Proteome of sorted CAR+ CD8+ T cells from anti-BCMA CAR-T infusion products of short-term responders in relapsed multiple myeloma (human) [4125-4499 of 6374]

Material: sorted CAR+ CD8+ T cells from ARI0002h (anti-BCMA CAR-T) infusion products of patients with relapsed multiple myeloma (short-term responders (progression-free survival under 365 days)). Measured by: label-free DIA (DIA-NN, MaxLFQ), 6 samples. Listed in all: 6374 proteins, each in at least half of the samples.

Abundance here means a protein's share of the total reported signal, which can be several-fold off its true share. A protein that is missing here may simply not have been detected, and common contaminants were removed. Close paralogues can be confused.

DFFA (DNA fragmentation factor subunit alpha) [O00273]  27 ppm
UAP1 (UDP-N-acetylhexosamine pyrophosphorylase) [Q16222]  27 ppm
HDAC6 (Protein deacetylase HDAC6) [Q9UBN7]  27 ppm
TTC5 (Tetratricopeptide repeat protein 5) [Q8N0Z6]  27 ppm
C1GALT1 (Glycoprotein-N-acetylgalactosamine 3-beta-galactosyltransferase 1) [Q9NS00]  26 ppm
HSF1 (Heat shock factor protein 1) [Q00613]  26 ppm
ORC5 (Origin recognition complex subunit 5) [O43913]  26 ppm
RABEP1 (Rab GTPase-binding effector protein 1) [Q15276]  26 ppm
GTPBP3 (5-taurinomethyluridine-[tRNA] synthase subunit GTPB3, mitochondrial) [Q969Y2]  26 ppm
SNIP1 (Smad nuclear-interacting protein 1) [Q8TAD8]  26 ppm
MRPL57 (Large ribosomal subunit protein mL63) [Q9BQC6]  26 ppm
PLOD3 (Multifunctional procollagen lysine hydroxylase and glycosyltransferase LH3) [O60568]  26 ppm
SNX25 (Sorting nexin-25) [Q9H3E2]  26 ppm
RHOH (Rho-related GTP-binding protein RhoH) [Q15669]  26 ppm
GOLPH3L (Golgi phosphoprotein 3-like) [Q9H4A5]  26 ppm
WASH3P/WASH2P (Putative WAS protein family homolog 3) [C4AMC7]  26 ppm
BLOC1S1 (Biogenesis of lysosome-related organelles complex 1 subunit 1) [P78537]  26 ppm
SF3B5 (Splicing factor 3B subunit 5) [Q9BWJ5]  26 ppm
CBLL1 (E3 ubiquitin-protein ligase Hakai) [Q75N03]  26 ppm
MAPKAPK2 (MAP kinase-activated protein kinase 2) [P49137]  26 ppm
TMSB10 (Thymosin beta-10) [P63313]  26 ppm
BRCC3 (Lys-63-specific deubiquitinase BRCC36) [P46736]  26 ppm
HSP90AA2P (Heat shock protein HSP 90-alpha A2) [Q14568]  26 ppm
TMEM192 (Transmembrane protein 192) [Q8IY95]  26 ppm
SLX9 (Ribosome biogenesis protein SLX9 homolog) [Q9NSI2]  26 ppm
TRUB1 (Pseudouridylate synthase TRUB1) [Q8WWH5]  26 ppm
GPATCH1 (G patch domain-containing protein 1) [Q9BRR8]  26 ppm
NHLRC3 (NHL repeat-containing protein 3) [Q5JS37]  26 ppm
MTRR (Methionine synthase reductase) [Q9UBK8]  26 ppm
GGA3 (ADP-ribosylation factor-binding protein GGA3) [Q9NZ52]  26 ppm
DIP2B (Disco-interacting protein 2 homolog B) [Q9P265]  26 ppm
TBXAS1 (Thromboxane-A synthase) [P24557]  26 ppm
ZMYM3 (Zinc finger MYM-type protein 3) [Q14202]  26 ppm
MPI (Mannose-6-phosphate isomerase) [P34949]  26 ppm
USP8 (Ubiquitin carboxyl-terminal hydrolase 8) [P40818]  26 ppm
MIOS (GATOR2 complex protein MIOS) [Q9NXC5]  26 ppm
PTPMT1 (Phosphatidylglycerophosphatase and protein-tyrosine phosphatase 1) [Q8WUK0]  26 ppm
GNL3L (Guanine nucleotide-binding protein-like 3-like protein) [Q9NVN8]  26 ppm
BAD (Bcl2-associated agonist of cell death) [Q92934]  26 ppm
ALG11 (GDP-Man:Man(3)GlcNAc(2)-PP-Dol alpha-1,2-mannosyltransferase) [Q2TAA5]  26 ppm
TAF6 (Transcription initiation factor TFIID subunit 6) [P49848]  26 ppm
SYTL3 (Synaptotagmin-like protein 3) [Q4VX76]  26 ppm
ANKRD17 (Ankyrin repeat domain-containing protein 17) [O75179]  26 ppm
RRM2B (Ribonucleoside-diphosphate reductase subunit M2 B) [Q7LG56]  26 ppm
TNFSF10 (Tumor necrosis factor ligand superfamily member 10) [P50591]  26 ppm
ANO10 (Anoctamin-10) [Q9NW15]  26 ppm
PYHIN1 (Pyrin and HIN domain-containing protein 1) [Q6K0P9]  26 ppm
ASPSCR1 (Tether containing UBX domain for GLUT4) [Q9BZE9]  26 ppm
BET1 (BET1 homolog) [O15155]  26 ppm
A1BG (Alpha-1B-glycoprotein) [P04217]  26 ppm
ELOVL1 (Very long chain fatty acid elongase 1) [Q9BW60]  26 ppm
CHPF2 (Chondroitin sulfate glucuronyltransferase) [Q9P2E5]  26 ppm
LRRC58 (Leucine-rich repeat-containing protein 58) [Q96CX6]  26 ppm
VPS35L (VPS35 endosomal protein-sorting factor-like) [Q7Z3J2]  26 ppm
AURKA (Aurora kinase A) [O14965]  26 ppm
VPS33A (Vacuolar protein sorting-associated protein 33A) [Q96AX1]  26 ppm
CHUK (Inhibitor of nuclear factor kappa-B kinase subunit alpha) [O15111]  26 ppm
TADA1 (Transcriptional adapter 1) [Q96BN2]  26 ppm
RING1 (E3 ubiquitin-protein ligase RING1) [Q06587]  26 ppm
MFF (Mitochondrial fission factor) [Q9GZY8]  26 ppm
VPS41 (Vacuolar protein sorting-associated protein 41 homolog) [P49754]  26 ppm
PTPN9 (Tyrosine-protein phosphatase non-receptor type 9) [P43378]  26 ppm
HIP1R (Huntingtin-interacting protein 1-related protein) [O75146]  26 ppm
INPP5B (Type II inositol 1,4,5-trisphosphate 5-phosphatase) [P32019]  26 ppm
MGME1 (Mitochondrial genome maintenance exonuclease 1) [Q9BQP7]  26 ppm
TRAPPC11 (Trafficking protein particle complex subunit 11) [Q7Z392]  26 ppm
CCNB1 (G2/mitotic-specific cyclin-B1) [P14635]  26 ppm
DNAJC16 (DnaJ homolog subfamily C member 16) [Q9Y2G8]  26 ppm
PUS7 (Pseudouridylate synthase 7 homolog) [Q96PZ0]  26 ppm
VRK3 (Serine/threonine-protein kinase VRK3) [Q8IV63]  26 ppm
TMEM179B (Transmembrane protein 179B) [Q7Z7N9]  26 ppm
FAM111A (Serine protease FAM111A) [Q96PZ2]  26 ppm
TRAPPC12 (Trafficking protein particle complex subunit 12) [Q8WVT3]  26 ppm
ZMYM2 (Zinc finger MYM-type protein 2) [Q9UBW7]  26 ppm
XPO4 (Exportin-4) [Q9C0E2]  26 ppm
BPNT2 (Golgi-resident adenosine 3',5'-bisphosphate 3'-phosphatase) [Q9NX62]  26 ppm
TMBIM1 (Protein lifeguard 3) [Q969X1]  26 ppm
GOLGA5 (Golgin subfamily A member 5) [Q8TBA6]  26 ppm
CXXC1 (CXXC-type zinc finger protein 1) [Q9P0U4]  26 ppm
HACL1 (2-hydroxyacyl-CoA lyase 1) [Q9UJ83]  26 ppm
SUV39H1 (Histone-lysine N-methyltransferase SUV39H1) [O43463]  26 ppm
EHMT2 (Histone-lysine N-methyltransferase EHMT2) [Q96KQ7]  25 ppm
MORC3 (MORC family CW-type zinc finger protein 3) [Q14149]  25 ppm
ASCC1 (Activating signal cointegrator 1 complex subunit 1) [Q8N9N2]  25 ppm
VPS53 (Vacuolar protein sorting-associated protein 53 homolog) [Q5VIR6]  25 ppm
HLTF (Helicase-like transcription factor) [Q14527]  25 ppm
SDE2 (Splicing regulator SDE2) [Q6IQ49]  25 ppm
DENND10P1/DENND10 (Putative DENN domain-containing protein 10 B) [Q6NSW5]  25 ppm
RBM6 (RNA-binding protein 6) [P78332]  25 ppm
AGA (N(4)-(beta-N-acetylglucosaminyl)-L-asparaginase) [P20933]  25 ppm
SLC44A2 (Choline transporter-like protein 2) [Q8IWA5]  25 ppm
GMEB1 (Glucocorticoid modulatory element-binding protein 1) [Q9Y692]  25 ppm
PLCB2 (1-phosphatidylinositol 4,5-bisphosphate phosphodiesterase beta-2) [Q00722]  25 ppm
IGSF8 (Immunoglobulin superfamily member 8) [Q969P0]  25 ppm
MPRIP (Myosin phosphatase Rho-interacting protein) [Q6WCQ1]  25 ppm
INTS14 (Integrator complex subunit 14) [Q96SY0]  25 ppm
LY75 (Lymphocyte antigen 75) [O60449]  25 ppm
WDR45 (WD repeat domain phosphoinositide-interacting protein 4) [Q9Y484]  25 ppm
PYROXD1 (Pyridine nucleotide-disulfide oxidoreductase domain-containing protein 1) [Q8WU10]  25 ppm
MFSD6 (Major facilitator superfamily domain-containing protein 6) [Q6ZSS7]  25 ppm
CETN2 (Centrin-2) [P41208]  25 ppm
KIF23 (Kinesin-like protein KIF23) [Q02241]  25 ppm
KCTD10 (BTB/POZ domain-containing adapter for CUL3-mediated RhoA degradation protein 3) [Q9H3F6]  25 ppm
SYVN1 (E3 ubiquitin-protein ligase synoviolin) [Q86TM6]  25 ppm
SP1 (Transcription factor Sp1) [P08047]  25 ppm
RCC1L (RCC1-like G exchanging factor-like protein) [Q96I51]  25 ppm
SETX (Probable helicase senataxin) [Q7Z333]  25 ppm
SYAP1 (Synapse-associated protein 1) [Q96A49]  25 ppm
RPF1 (Ribosome production factor 1) [Q9H9Y2]  25 ppm
ASS1 (Argininosuccinate synthase) [P00966]  25 ppm
KNOP1 (Lysine-rich nucleolar protein 1) [Q1ED39]  25 ppm
COA7 (Cytochrome c oxidase assembly factor 7) [Q96BR5]  25 ppm
PYCR1 (Pyrroline-5-carboxylate reductase 1, mitochondrial) [P32322]  25 ppm
ZNF24 (Zinc finger protein 24) [P17028]  25 ppm
PCIF1 (mRNA (2'-O-methyladenosine-N(6)-)-methyltransferase) [Q9H4Z3]  25 ppm
APTX (Aprataxin) [Q7Z2E3]  25 ppm
IKBKE (Inhibitor of nuclear factor kappa-B kinase subunit epsilon) [Q14164]  25 ppm
EHHADH (Peroxisomal bifunctional enzyme) [Q08426]  25 ppm
PTDSS2 (Phosphatidylserine synthase 2) [Q9BVG9]  25 ppm
HDHD3 (Haloacid dehalogenase-like hydrolase domain-containing protein 3) [Q9BSH5]  25 ppm
SFXN4 (Sideroflexin-4) [Q6P4A7]  25 ppm
LTN1 (E3 ubiquitin-protein ligase listerin) [O94822]  25 ppm
CBS (Cystathionine beta-synthase) [P35520]  25 ppm
PRR11 (Proline-rich protein 11) [Q96HE9]  25 ppm
COPS7B (COP9 signalosome complex subunit 7b) [Q9H9Q2]  25 ppm
MRPL30 (Large ribosomal subunit protein uL30m) [Q8TCC3]  25 ppm
ISG20L2 (Interferon-stimulated 20 kDa exonuclease-like 2) [Q9H9L3]  25 ppm
PIP4K2C (Phosphatidylinositol 5-phosphate 4-kinase type-2 gamma) [Q8TBX8]  25 ppm
NADSYN1 (Glutamine-dependent NAD(+) synthetase) [Q6IA69]  25 ppm
PTP4A2 (Protein tyrosine phosphatase type IVA 2) [Q12974]  25 ppm
PPP1R2 (Protein phosphatase inhibitor 2) [P41236]  25 ppm
EIF4E2 (Eukaryotic translation initiation factor 4E type 2) [O60573]  25 ppm
ZGPAT (Zinc finger CCCH-type with G patch domain-containing protein) [Q8N5A5]  25 ppm
RNF113A (E3 ubiquitin-protein ligase RNF113A) [O15541]  25 ppm
TNFRSF1B (Tumor necrosis factor receptor superfamily member 1B) [P20333]  25 ppm
GTF2A1 (Transcription initiation factor IIA subunit 1) [P52655]  25 ppm
PPP2R5E (Serine/threonine-protein phosphatase 2A 56 kDa regulatory subunit epsilon isoform) [Q16537]  25 ppm
LIN7C (Protein lin-7 homolog C) [Q9NUP9]  25 ppm
DYRK1A (Dual specificity tyrosine-phosphorylation-regulated kinase 1A) [Q13627]  25 ppm
RSRC2 (Arginine/serine-rich coiled-coil protein 2) [Q7L4I2]  25 ppm
TGOLN2 (Trans-Golgi network integral membrane protein 2) [O43493]  25 ppm
CDK12 (Cyclin-dependent kinase 12) [Q9NYV4]  25 ppm
FLYWCH2 (FLYWCH family member 2) [Q96CP2]  25 ppm
LSM1 (U6 snRNA-associated Sm-like protein LSm1) [O15116]  25 ppm
ST6GAL1 (Beta-galactoside alpha-2,6-sialyltransferase 1) [P15907]  25 ppm
NAT14 (Probable N-acetyltransferase 14) [Q8WUY8]  25 ppm
COQ3 (Ubiquinone biosynthesis O-methyltransferase, mitochondrial) [Q9NZJ6]  25 ppm
CUTC (Copper homeostasis protein cutC homolog) [Q9NTM9]  25 ppm
PAXBP1 (PAX3- and PAX7-binding protein 1) [Q9Y5B6]  25 ppm
NEDD1 (Protein NEDD1) [Q8NHV4]  25 ppm
STARD3 (StAR-related lipid transfer protein 3) [Q14849]  25 ppm
KNTC1 (Kinetochore-associated protein 1) [P50748]  25 ppm
TIMM8A (Mitochondrial import inner membrane translocase subunit Tim8 A) [O60220]  25 ppm
LRRC57 (Leucine-rich repeat-containing protein 57) [Q8N9N7]  25 ppm
MORC2 (ATPase MORC2) [Q9Y6X9]  25 ppm
ZSWIM8 (Zinc finger SWIM domain-containing protein 8) [A7E2V4]  25 ppm
RARS2 (Probable arginine--tRNA ligase, mitochondrial) [Q5T160]  25 ppm
MPHOSPH8 (M-phase phosphoprotein 8) [Q99549]  25 ppm
JAKMIP1 (Janus kinase and microtubule-interacting protein 1) [Q96N16]  25 ppm
ARMH3 (Armadillo-like helical domain-containing protein 3) [Q5T2E6]  25 ppm
KIF1B (Kinesin-like protein KIF1B) [O60333]  25 ppm
MLKL (Mixed lineage kinase domain-like protein) [Q8NB16]  25 ppm
ERCC6L (DNA excision repair protein ERCC-6-like) [Q2NKX8]  25 ppm
NHLRC2 (NHL repeat-containing protein 2) [Q8NBF2]  25 ppm
SLMAP (Sarcolemmal membrane-associated protein) [Q14BN4]  25 ppm
RMC1 (Regulator of MON1-CCZ1 complex) [Q96DM3]  25 ppm
CIB1 (Calcium and integrin-binding protein 1) [Q99828]  25 ppm
GLTP (Glycolipid transfer protein) [Q9NZD2]  25 ppm
VTI1A (Vesicle transport through interaction with t-SNAREs homolog 1A) [Q96AJ9]  25 ppm
SCLY (Selenocysteine lyase) [Q96I15]  25 ppm
TTC19 (Tetratricopeptide repeat protein 19, mitochondrial) [Q6DKK2]  25 ppm
EIF1AD (Probable RNA-binding protein EIF1AD) [Q8N9N8]  25 ppm
PCNT (Pericentrin) [O95613]  24 ppm
ASB6 (Ankyrin repeat and SOCS box protein 6) [Q9NWX5]  24 ppm
AMDHD2 (N-acetylglucosamine-6-phosphate deacetylase) [Q9Y303]  24 ppm
NFXL1 (NF-X1-type zinc finger protein NFXL1) [Q6ZNB6]  24 ppm
INPPL1 (Phosphatidylinositol 3,4,5-trisphosphate 5-phosphatase 2) [O15357]  24 ppm
SYTL2 (Synaptotagmin-like protein 2) [Q9HCH5]  24 ppm
TMEM201 (Transmembrane protein 201) [Q5SNT2]  24 ppm
CD59 (CD59 glycoprotein) [P13987]  24 ppm
CYFIP1 (Cytoplasmic FMR1-interacting protein 1) [Q7L576]  24 ppm
VAC14 (Protein VAC14 homolog) [Q08AM6]  24 ppm
DCTN5 (Dynactin subunit 5) [Q9BTE1]  24 ppm
RBM45 (RNA-binding protein 45) [Q8IUH3]  24 ppm
GNB4 (Guanine nucleotide-binding protein subunit beta-4) [Q9HAV0]  24 ppm
NT5C2 (Cytosolic purine 5'-nucleotidase) [P49902]  24 ppm
DMAC2L (ATP synthase subunit s, mitochondrial) [Q99766]  24 ppm
KIF3B (Kinesin-like protein KIF3B) [O15066]  24 ppm
GPATCH11 (G patch domain-containing protein 11) [Q8N954]  24 ppm
ZMYND8 (MYND-type zinc finger-containing chromatin reader ZMYND8) [Q9ULU4]  24 ppm
ATAD5 (ATPase family AAA domain-containing protein 5) [Q96QE3]  24 ppm
MADD (MAP kinase-activating death domain protein) [Q8WXG6]  24 ppm
ANKRD13A (Ankyrin repeat domain-containing protein 13A) [Q8IZ07]  24 ppm
NUP42 (Nucleoporin NUP42) [O15504]  24 ppm
KMT2B (Histone-lysine N-methyltransferase 2B) [Q9UMN6]  24 ppm
HS2ST1 (Heparan sulfate 2-O-sulfotransferase 1) [Q7LGA3]  24 ppm
UBE3C (Ubiquitin-protein ligase E3C) [Q15386]  24 ppm
GPATCH8 (G patch domain-containing protein 8) [Q9UKJ3]  24 ppm
MRPS10 (Small ribosomal subunit protein uS10m) [P82664]  24 ppm
CLK1 (Dual specificity protein kinase CLK1) [P49759]  24 ppm
PPM1F (Protein phosphatase 1F) [P49593]  24 ppm
RPS6KB1 (Ribosomal protein S6 kinase beta-1) [P23443]  24 ppm
FKBP15 (FK506-binding protein 15) [Q5T1M5]  24 ppm
BCR (Breakpoint cluster region protein) [P11274]  24 ppm
ACBD5 (Acyl-CoA-binding domain-containing protein 5) [Q5T8D3]  24 ppm
IRAK1 (Interleukin-1 receptor-associated kinase 1) [P51617]  24 ppm
TRMT1 (tRNA (guanine(26)-N(2))-dimethyltransferase) [Q9NXH9]  24 ppm
NCKIPSD (NCK-interacting protein with SH3 domain) [Q9NZQ3]  24 ppm
ARL6IP4 (ADP-ribosylation factor-like protein 6-interacting protein 4) [Q66PJ3]  24 ppm
PUDP (Pseudouridine-5'-phosphatase) [Q08623]  24 ppm
ZBTB11 (Zinc finger and BTB domain-containing protein 11) [O95625]  24 ppm
TUT7 (Terminal uridylyltransferase 7) [Q5VYS8]  24 ppm
SLC7A6OS (Probable RNA polymerase II nuclear localization protein SLC7A6OS) [Q96CW6]  24 ppm
NLRP2 (NACHT, LRR and PYD domains-containing protein 2) [Q9NX02]  24 ppm
FTSJ1 (tRNA (cytidine(32)/guanosine(34)-2'-O)-methyltransferase) [Q9UET6]  24 ppm
ATRX (Transcriptional regulator ATRX) [P46100]  24 ppm
NFU1 (NFU1 iron-sulfur cluster scaffold homolog, mitochondrial) [Q9UMS0]  24 ppm
DDX55 (ATP-dependent RNA helicase DDX55) [Q8NHQ9]  24 ppm
YTHDC2 (3'-5' RNA helicase YTHDC2) [Q9H6S0]  24 ppm
LANCL2 (LanC-like protein 2) [Q9NS86]  24 ppm
PACC1 (Proton-activated chloride channel) [Q9H813]  24 ppm
PPIE (Peptidyl-prolyl cis-trans isomerase E) [Q9UNP9]  24 ppm
MANEA (Glycoprotein endo-alpha-1,2-mannosidase) [Q5SRI9]  24 ppm
ERBIN (Erbin) [Q96RT1]  24 ppm
TUT1 (Speckle targeted PIP5K1A-regulated poly(A) polymerase) [Q9H6E5]  24 ppm
SP140L (Nuclear body protein SP140-like protein) [Q9H930]  24 ppm
ATR (Serine/threonine-protein kinase ATR) [Q13535]  24 ppm
GCH1 (GTP cyclohydrolase 1) [P30793]  24 ppm
DHX37 (Probable ATP-dependent RNA helicase DHX37) [Q8IY37]  24 ppm
SAC3D1 (SAC3 domain-containing protein 1) [A6NKF1]  24 ppm
CPD (Carboxypeptidase D) [O75976]  24 ppm
CLYBL (Citramalyl-CoA lyase, mitochondrial) [Q8N0X4]  24 ppm
RAMAC (RNA guanine-N7 methyltransferase activating subunit) [Q9BTL3]  24 ppm
TMEM104 (Transmembrane protein 104) [Q8NE00]  24 ppm
PIAS4 (E3 SUMO-protein ligase PIAS4) [Q8N2W9]  24 ppm
CBLB (E3 ubiquitin-protein ligase CBL-B) [Q13191]  23 ppm
NR3C1 (Glucocorticoid receptor) [P04150]  23 ppm
PEX6 (Peroxisomal ATPase PEX6) [Q13608]  23 ppm
ECD (Protein ecdysoneless homolog) [O95905]  23 ppm
DLGAP4 (Disks large-associated protein 4) [Q9Y2H0]  23 ppm
REXO4 (RNA exonuclease 4) [Q9GZR2]  23 ppm
LENG1 (Leukocyte receptor cluster member 1) [Q96BZ8]  23 ppm
DLG1 (Disks large homolog 1) [Q12959]  23 ppm
CD84 (SLAM family member 5) [Q9UIB8]  23 ppm
MKLN1 (Muskelin) [Q9UL63]  23 ppm
DOHH (Deoxyhypusine hydroxylase) [Q9BU89]  23 ppm
MARS2 (Methionine--tRNA ligase, mitochondrial) [Q96GW9]  23 ppm
HAVCR2 (Hepatitis A virus cellular receptor 2) [Q8TDQ0]  23 ppm
CHD3 (Chromodomain-helicase-DNA-binding protein 3) [Q12873]  23 ppm
PRKCI (Protein kinase C iota type) [P41743]  23 ppm
BAG5 (BAG family molecular chaperone regulator 5) [Q9UL15]  23 ppm
AKAP1 (A-kinase anchor protein 1, mitochondrial) [Q92667]  23 ppm
TNIP1 (TNFAIP3-interacting protein 1) [Q15025]  23 ppm
PRMT3 (Protein arginine N-methyltransferase 3) [O60678]  23 ppm
HELZ2 (3'-5' exoribonuclease HELZ2) [Q9BYK8]  23 ppm
CHCHD5 (Coiled-coil-helix-coiled-coil-helix domain-containing protein 5) [Q9BSY4]  23 ppm
STAMBPL1 (AMSH-like protease) [Q96FJ0]  23 ppm
ZNF668 (Zinc finger protein 668) [Q96K58]  23 ppm
KDM3B (Lysine-specific demethylase 3B) [Q7LBC6]  23 ppm
PTRHD1 (Putative peptidyl-tRNA hydrolase PTRHD1) [Q6GMV3]  23 ppm
SLU7 (Pre-mRNA-splicing factor SLU7) [O95391]  23 ppm
ERLEC1 (Endoplasmic reticulum lectin 1) [Q96DZ1]  23 ppm
FAHD1 (Oxaloacetate tautomerase FAHD1, mitochondrial) [Q6P587]  23 ppm
NPM3 (Nucleoplasmin-3) [O75607]  23 ppm
SYNRG (Synergin gamma) [Q9UMZ2]  23 ppm
NDUFAB1 (Acyl carrier protein, mitochondrial) [O14561]  23 ppm
MAN2A2 (Alpha-mannosidase 2x) [P49641]  23 ppm
TXNL4A (Thioredoxin-like protein 4A) [P83876]  23 ppm
CWC27 (Spliceosome-associated protein CWC27 homolog) [Q6UX04]  23 ppm
KAT5 (Histone acetyltransferase KAT5) [Q92993]  23 ppm
ALDH4A1 (Delta-1-pyrroline-5-carboxylate dehydrogenase, mitochondrial) [P30038]  23 ppm
SNX9 (Sorting nexin-9) [Q9Y5X1]  23 ppm
TSNAX (Translin-associated protein X) [Q99598]  23 ppm
GDE1 (Glycerophosphodiester phosphodiesterase 1) [Q9NZC3]  23 ppm
TPRKB (EKC/KEOPS complex subunit TPRKB) [Q9Y3C4]  23 ppm
ABAT (4-aminobutyrate aminotransferase, mitochondrial) [P80404]  23 ppm
NGLY1 (Peptide-N(4)-(N-acetyl-beta-glucosaminyl)asparagine amidase) [Q96IV0]  23 ppm
TMEM128 (Transmembrane protein 128) [Q5BJH2]  23 ppm
MLF2 (Myeloid leukemia factor 2) [Q15773]  23 ppm
IRF1 (Interferon regulatory factor 1) [P10914]  23 ppm
UBAP2 (Ubiquitin-associated protein 2) [Q5T6F2]  23 ppm
SEC61G (Protein transport protein Sec61 subunit gamma) [P60059]  23 ppm
ODR4 (Protein odr-4 homolog) [Q5SWX8]  23 ppm
POLRMT (DNA-directed RNA polymerase, mitochondrial) [O00411]  23 ppm
PGM2L1 (Glucose 1,6-bisphosphate synthase) [Q6PCE3]  23 ppm
ISCA2 (Iron-sulfur cluster assembly 2 homolog, mitochondrial) [Q86U28]  23 ppm
USP28 (Ubiquitin carboxyl-terminal hydrolase 28) [Q96RU2]  23 ppm
ANAPC5 (Anaphase-promoting complex subunit 5) [Q9UJX4]  23 ppm
GOPC (Golgi-associated PDZ and coiled-coil motif-containing protein) [Q9HD26]  23 ppm
TBC1D1 (TBC1 domain family member 1) [Q86TI0]  23 ppm
STX10 (Syntaxin-10) [O60499]  23 ppm
BTN3A2 (Butyrophilin subfamily 3 member A2) [P78410]  23 ppm
PXN (Paxillin) [P49023]  23 ppm
S100PBP (S100P-binding protein) [Q96BU1]  23 ppm
NDOR1 (NADPH-dependent diflavin oxidoreductase 1) [Q9UHB4]  23 ppm
PTPN22 (Tyrosine-protein phosphatase non-receptor type 22) [Q9Y2R2]  23 ppm
NAA25 (N-alpha-acetyltransferase 25, NatB auxiliary subunit) [Q14CX7]  23 ppm
HSPA2 (Heat shock-related 70 kDa protein 2) [P54652]  23 ppm
MANBA (Beta-mannosidase) [O00462]  23 ppm
TFB1M (Dimethyladenosine transferase 1, mitochondrial) [Q8WVM0]  23 ppm
SCAMP1 (Secretory carrier-associated membrane protein 1) [O15126]  23 ppm
CLCC1 (Chloride channel CLIC-like protein 1) [Q96S66]  23 ppm
NSMAF (Protein FAN) [Q92636]  23 ppm
TTI2 (TELO2-interacting protein 2) [Q6NXR4]  23 ppm
TAB2 (TGF-beta-activated kinase 1 and MAP3K7-binding protein 2) [Q9NYJ8]  23 ppm
PPP4R1 (Serine/threonine-protein phosphatase 4 regulatory subunit 1) [Q8TF05]  23 ppm
PRKACB (cAMP-dependent protein kinase catalytic subunit beta) [P22694]  23 ppm
JADE2 (E3 ubiquitin-protein ligase Jade-2) [Q9NQC1]  23 ppm
AFG2B (ATPase family gene 2 protein homolog B) [Q9BVQ7]  23 ppm
PI4K2B (Phosphatidylinositol 4-kinase type 2-beta) [Q8TCG2]  23 ppm
GSTM3 (Glutathione S-transferase Mu 3) [P21266]  23 ppm
ARFIP2 (Arfaptin-2) [P53365]  23 ppm
PCBD1 (Pterin-4-alpha-carbinolamine dehydratase) [P61457]  23 ppm
RNF214 (RING finger protein 214) [Q8ND24]  23 ppm
COMMD5 (COMM domain-containing protein 5) [Q9GZQ3]  23 ppm
NAA10 (N-alpha-acetyltransferase 10) [P41227]  23 ppm
TARBP1 (tRNA (guanosine(18)-2'-O)-methyltransferase TARBP1) [Q13395]  22 ppm
HDAC3 (Histone deacetylase 3) [O15379]  22 ppm
OSGEPL1 (tRNA N6-adenosine threonylcarbamoyltransferase, mitochondrial) [Q9H4B0]  22 ppm
C17orf75 (Protein Njmu-R1) [Q9HAS0]  22 ppm
DDAH2 (Putative hydrolase DDAH2) [O95865]  22 ppm
MIEF1 (Mitochondrial dynamics protein MIEF1) [Q9NQG6]  22 ppm
VRK2 (Serine/threonine-protein kinase VRK2) [Q86Y07]  22 ppm
CEP41 (Centrosomal protein of 41 kDa) [Q9BYV8]  22 ppm
CCDC43 (Coiled-coil domain-containing protein 43) [Q96MW1]  22 ppm
ISG20 (Interferon-stimulated gene 20 kDa protein) [Q96AZ6]  22 ppm
SHOC2 (Leucine-rich repeat protein SHOC-2) [Q9UQ13]  22 ppm
GPAT3 (Glycerol-3-phosphate acyltransferase 3) [Q53EU6]  22 ppm
HEBP2 (Heme-binding protein 2) [Q9Y5Z4]  22 ppm
EOGT (EGF domain-specific O-linked N-acetylglucosamine transferase) [Q5NDL2]  22 ppm
BCL7B (B-cell CLL/lymphoma 7 protein family member B) [Q9BQE9]  22 ppm
MRM1 (rRNA methyltransferase 1, mitochondrial) [Q6IN84]  22 ppm
MMAA (Methylmalonic aciduria type A protein, mitochondrial) [Q8IVH4]  22 ppm
RIPK3 (Receptor-interacting serine/threonine-protein kinase 3) [Q9Y572]  22 ppm
MMGT1 (ER membrane protein complex subunit 5) [Q8N4V1]  22 ppm
GPRIN3 (G protein-regulated inducer of neurite outgrowth 3) [Q6ZVF9]  22 ppm
FAM111B (Serine protease FAM111B) [Q6SJ93]  22 ppm
MLYCD (Malonyl-CoA decarboxylase, mitochondrial) [O95822]  22 ppm
MIS18BP1 (Mis18-binding protein 1) [Q6P0N0]  22 ppm
RPS19BP1 (Active regulator of SIRT1) [Q86WX3]  22 ppm
STK17A (Serine/threonine-protein kinase 17A) [Q9UEE5]  22 ppm
TRAF2 (TNF receptor-associated factor 2) [Q12933]  22 ppm
RCN2 (Reticulocalbin-2) [Q14257]  22 ppm
YJU2 (Splicing factor YJU2) [Q9BW85]  22 ppm
REPS1 (RalBP1-associated Eps domain-containing protein 1) [Q96D71]  22 ppm
TRAPPC8 (Trafficking protein particle complex subunit 8) [Q9Y2L5]  22 ppm
FSAF1 (40S small subunit processome assembly factor 1) [Q8NDD1]  22 ppm
SETD1A (Histone-lysine N-methyltransferase SETD1A) [O15047]  22 ppm
ENDOG (Endonuclease G, mitochondrial) [Q14249]  22 ppm
B3GALT6 (Beta-1,3-galactosyltransferase 6) [Q96L58]  22 ppm
TM7SF3 (Transmembrane 7 superfamily member 3) [Q9NS93]  22 ppm
USP3 (Ubiquitin carboxyl-terminal hydrolase 3) [Q9Y6I4]  22 ppm
ARFGEF2 (Brefeldin A-inhibited guanine nucleotide-exchange protein 2) [Q9Y6D5]  22 ppm
FIS1 (Mitochondrial fission 1 protein) [Q9Y3D6]  22 ppm
NMNAT1 (Nicotinamide/nicotinic acid mononucleotide adenylyltransferase 1) [Q9HAN9]  22 ppm
GALNT1 (Polypeptide N-acetylgalactosaminyltransferase 1) [Q10472]  22 ppm
SETD2 (Histone-lysine N-methyltransferase SETD2) [Q9BYW2]  22 ppm
UNC119B (Protein unc-119 homolog B) [A6NIH7]  22 ppm
TAF7 (Transcription initiation factor TFIID subunit 7) [Q15545]  22 ppm
DDX31 (ATP-dependent DNA helicase DDX31) [Q9H8H2]  22 ppm
GET1 (Guided entry of tail-anchored proteins factor 1) [O00258]  22 ppm
SPC25 (Kinetochore protein Spc25) [Q9HBM1]  22 ppm
FAM20B (Glycosaminoglycan xylosylkinase) [O75063]  22 ppm
RBM15B (Putative RNA-binding protein 15B) [Q8NDT2]  22 ppm
EIF4G3 (Eukaryotic translation initiation factor 4 gamma 3) [O43432]  22 ppm
IFT25 (Intraflagellar transport protein 25 homolog) [Q9Y547]  22 ppm
GABPB1 (GA-binding protein subunit beta-1) [Q06547]  22 ppm
AP3M2 (AP-3 complex subunit mu-2) [P53677]  22 ppm
COQ8A (Atypical kinase COQ8A, mitochondrial) [Q8NI60]  22 ppm
KIF14 (Kinesin-like protein KIF14) [Q15058]  22 ppm
TTI1 (TELO2-interacting protein 1 homolog) [O43156]  22 ppm
KAT8 (Histone acetyltransferase KAT8) [Q9H7Z6]  22 ppm
BHLHE40 (Class E basic helix-loop-helix protein 40) [O14503]  22 ppm
HJURP (Holliday junction recognition protein) [Q8NCD3]  22 ppm
CENPP (Centromere protein P) [Q6IPU0]  22 ppm